## Tnfrsf9, Tumor necrosis factor receptor superfamily member 9, Mus musculus [P20334]

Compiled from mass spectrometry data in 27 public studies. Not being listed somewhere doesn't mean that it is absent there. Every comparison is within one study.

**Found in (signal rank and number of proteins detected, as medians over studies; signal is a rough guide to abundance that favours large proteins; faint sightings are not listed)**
- T cells	no. 850 of 7400 (1 study)
- cytotoxic T cells	no. 1400 of 6600 (5 studies, 980 to 2000)
- T-cell blasts	no. 1400 of 4100 (1 study)
- CD8+ T cells	no. 2400 of 6800 (6 studies, 360 to 4300)
- Th2 cells	no. 3100 of 7200 (2 studies, 2500 to 3700)
- lymph node T cells	no. 3200 of 7000 (1 study)
- CD4+ T cells	no. 3700 of 6900 (2 studies, 2300 to 5100)
- E0771 cells	no. 3800 of 6000 (1 study)
- lung fibroblasts	no. 4100 of 7100 (1 study)

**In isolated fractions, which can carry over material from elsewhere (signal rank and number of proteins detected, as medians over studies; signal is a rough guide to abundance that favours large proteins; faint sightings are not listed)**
- T-cell blasts, exosomes	no. 350 of 3100 (1 study)
- cytotoxic T cells, extracellular vesicles	no. 360 of 1500 (1 study)
- T-cell blasts, T-cell immunological synaptosomes	no. 620 of 3300 (1 study)

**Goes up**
- membrane fraction of bone marrow cells from INR leukemic mice co-cultured with bone marrow endothelial cells; Compound 27 Elovl1 inhibitor (7 days) vs vehicle: 5.4-fold (n=3)
- primary CD4+ T cells from mice transduced with an empty vector; CD3/CD28 activation for 24 h vs non-stimulated, empty vector: 11-fold (n=4)
- primary CD4+ T cells from mice transduced with an empty vector; CD3/CD28 activation for 48 h vs non-stimulated, empty vector: 17-fold (n=4)
- mouse CD8 T cells activated and expanded in culture for 8 days; Dot1l knockout vs wild type: 4.1-fold (n=4)
- mouse CD8 T cells activated and expanded in culture for 8 days; SGC-0946 vs DMSO: 3.3-fold (n=4)
- CD8+ T cells from wild-type mice; CD3/CD28 stimulation for 48 h vs not stimulated, Foxk1 knockout: quantified only in KO 48 h (n=4)
- in vitro activated cytotoxic T lymphocytes from mouse, maintained in IL-2; 4.5 h anti-CD3 restimulation vs IL-2 only, Usp30 knockout: 1.6-fold (n=4)
- cultured primary mouse mast cells; IgE and IL-33 vs untreated: quantified only in IgE + IL-33 (n=4)
- cultured primary mouse mast cells; IL-4 and IL-33 vs untreated: quantified only in IL-4 + IL-33 (n=4)
- cultured primary mouse mast cells; IgE, IL-4 and IL-33 vs untreated: quantified only in IgE + IL-4 + IL-33 (n=4)
- MutuDC dendritic cell line from mouse; CpG vs mock: quantified only in CpG (n=3)
- murine T cells; hypoxia vs normoxia, wild type: 1.6-fold (n=4)
- in vitro-expanded IL-17-producing γδ T cells from mouse lymph nodes; IL-1β and IL-23 (psoriatic) vs IL-7 alone (homeostatic): 1.8-fold (n=12)

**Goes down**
- secreted proteins in concentrated culture supernatant of mouse 9091 pancreatic cancer cells; trametinib plus nintedanib (3 days) vs untreated: quantified only in 9091 control (n=3)
- secreted proteins in concentrated culture supernatant of mouse 9091 pancreatic cancer cells; trametinib plus nintedanib (7 days) vs untreated: quantified only in 9091 control (n=3)
- CD8 T cells sorted from lymph nodes of P14 TCR-transgenic mice after in vitro peptide stimulation; PD184352 (2 uM) vs no inhibitor, both GP33-stimulated for 24 h: 2.7-fold (n=3)
- in vitro activated cytotoxic T lymphocytes from mouse, maintained in IL-2; cycloheximide vs none, during 4.5 h anti-CD3 restimulation, wild type: 4.9-fold (n=4)
- in vitro activated cytotoxic T lymphocytes from mouse, maintained in IL-2; cycloheximide vs none, during 4.5 h anti-CD3 restimulation, Usp30 knockout: 4.9-fold (n=4)
- quiescent primary lung fibroblasts from mice, grown to confluence in culture; 32 °C vs 37 °C, both in 350 mOsm/l medium: 4.8-fold (n=2)

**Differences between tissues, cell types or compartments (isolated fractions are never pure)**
- Mus musculus T-cell blasts; exosomes vs parental cell lysate: 30-fold higher (n=3)
- Mus musculus T-cell blasts; TIS vs parental cell lysate: 9.3-fold higher (n=3)
- Mus musculus T-cell blasts; exosomes vs parental cell lysate: 20-fold higher (n=3)

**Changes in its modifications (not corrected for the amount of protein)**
- S240 phosphorylation (P20334): quiescent primary lung fibroblasts from mice, grown to confluence in culture; 450 mOsm/l medium vs 350 mOsm/l control, both at 37 °C: 1.6-fold higher (n=2)